## Pseudomonas putida oprQ – Outer membrane protein OprE3

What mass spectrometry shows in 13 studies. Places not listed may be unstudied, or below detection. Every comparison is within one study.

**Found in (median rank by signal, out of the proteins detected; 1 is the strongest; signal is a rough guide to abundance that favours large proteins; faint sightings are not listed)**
- cultured cells; rank 200 of 1900 (11 studies, middle half 180 to 280)

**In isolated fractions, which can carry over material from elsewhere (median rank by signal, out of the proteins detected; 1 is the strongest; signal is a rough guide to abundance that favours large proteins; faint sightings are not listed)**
- cultured cells, membranes; rank 130 of 2400 (1 study)

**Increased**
- engineered Pseudomonas putida KT2440 strain grown in M9 minimal medium | L-malate added to D-alanine vs D-alanine alone | quantified only in alanine + malate (n=3)
- Pseudomonas putida KT2440 wild-type strain cultures | acetate vs glucose as carbon source | 2.9x (n=3)
- Pseudomonas putida KT2440 carrying an empty vector | 1 g/L isoprenol vs no isoprenol | 2.2x (n=4)

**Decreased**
- membrane-enriched fraction of cultured Pseudomonas putida BIRD-1 ΔaepXVW mutant cells | 2-aminoethylphosphonate as sole phosphorus source vs low phosphate | 4.9x (n=3)
- engineered Pseudomonas putida KT2440 strain 2162 cells | gacA deletion vs parent strain | 2.8x (n=4)
- Pseudomonas putida KT2440 CRISPRi strains engineered for isoprenol production | CRISPRi PP_0751+PP_4192 vs control strain | 1.5x (n=3)
- genome-reduced Pseudomonas putida KT2440 SEM1.4 cells grown on acetate minimal medium | acetate-evolved clone vs parental strain, both grown in 100 mM acetate | 2x (n=4)

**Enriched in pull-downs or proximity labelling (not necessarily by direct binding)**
- Pseudomonas putida KT2440 cells labeled in situ and enriched on streptavidin | PQQ6 probe vs native PQQ | 2x (n=4)